== Caenorhabditis elegans Nuclear pore complex protein 14 (npp-14) ==

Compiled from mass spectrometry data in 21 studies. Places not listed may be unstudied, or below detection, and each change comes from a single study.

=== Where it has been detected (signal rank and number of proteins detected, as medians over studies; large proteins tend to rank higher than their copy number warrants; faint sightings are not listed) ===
- whole animal — rank 1700 of 5000 (3 studies, 1700 to 2300)
- gonad — rank 1300 of 2500 (1 study)
- young adult — rank 1800 of 5200 (2 studies, 500 to 3200)
- whole organism — rank 2300 of 4500 (5 studies, 1600 to 2800)
- L4 larva — rank 2800 of 6000 (1 study)
- whole body — rank 2900 of 5200 (5 studies, 790 to 3600)

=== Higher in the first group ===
- tif-1A RNAi vs control RNAi at adult day 12 — whole adult Caenorhabditis elegans worms fed E. coli HT115 — 1.6-fold (n=5)
- 200 µg/mL silica nanoparticles vs water mock control — whole 4-day-old adult Caenorhabditis elegans EG1285 unc-47p::GFP GABAergic reporter worms — 1.6-fold (n=6)

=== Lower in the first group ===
- ncl-1 RNAi vs control RNAi at adult day 6 — whole adult Caenorhabditis elegans worms fed E. coli HT115 — 1.6-fold (n=5)

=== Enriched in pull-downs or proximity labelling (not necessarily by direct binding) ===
- MSTR-1::TurboID pull-down vs wild-type N2 (no TurboID) — streptavidin pull-downs from L4-stage Caenorhabditis elegans worms grown on OP50 with biotin at 25 C — quantified only in MSTR-1 TurboID (n=3)
- DAF-16::TurboID pull-down vs control line pull-down, wild-type background — streptavidin pull-downs of biotinylated proteins from whole Caenorhabditis elegans animals — 95-fold (n=3)
- DAF-16::TurboID pull-down in daf-2(e1370) vs control line pull-down — streptavidin pull-downs of biotinylated proteins from whole Caenorhabditis elegans animals — 210-fold (n=3)
- Sip1 pull-down vs pre-immune serum control, at 37 °C — antiserum co-immunoprecipitations from lysate of mixed-stage Caenorhabditis elegans worms — quantified only in Sip1 37 °C (n=3)
- Hsp16.2 pull-down vs pre-immune serum control, at 37 °C — antiserum co-immunoprecipitations from lysate of mixed-stage Caenorhabditis elegans worms — quantified only in Hsp16.2 37 °C (n=3)
- TurboID::NPP-14 pull-down vs TurboID::PIE-1 3'UTR control — TurboID proximity-labelling pull-downs from adult Caenorhabditis elegans — 64-fold (n=3)